Bnc1 Zinc finger protein basonuclin-1 in Mus musculus [O35914]

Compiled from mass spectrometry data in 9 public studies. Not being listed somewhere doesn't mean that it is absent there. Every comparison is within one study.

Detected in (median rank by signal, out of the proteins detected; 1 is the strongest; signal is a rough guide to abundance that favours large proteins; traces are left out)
mini-oocytes | #1300 of 6000 (1 study)
oocytes | #1400 of 3700 (1 study)
full-grown oocytes | #1700 of 4200 (1 study)
spermatogonia | #3100 of 5900 (2 studies, 1500 to 4700)

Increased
mouse oocytes and preimplantation embryos; late 1-cell embryo vs MII oocyte: 6-fold (n=3)
oocyte-like cells (mini-oocytes) induced in culture from mouse embryonic stem cells vs fully grown oocytes collected from ovaries of mice; 4F mini-oocytes (day 21) vs in vivo fully grown oocytes: 1.7-fold (n=3)
oocytes isolated from mouse ovaries; postnatal day 5 vs day 2: 3.5-fold (n=6)

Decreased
TRF2ts Trf2-/-;p53-/- mouse embryonic fibroblasts; LB100 vs control shRNA without drug, both after 3 h telomere uncapping at 37 °C: 2.2-fold (n=3)
mouse oocytes and preimplantation embryos; late 2-cell embryo vs late 1-cell embryo: quantified only in late 1-cell (n=3)
mouse embryonic fibroblast (MEF) cells; osmotic stress (sucrose 450 mosm/L, 24 h) vs control medium, both mock transfected: 2.9-fold (n=5)
back skin of adult mice; imiquimod with vehicle gel vs vehicle gel only: 2.5-fold (n=6)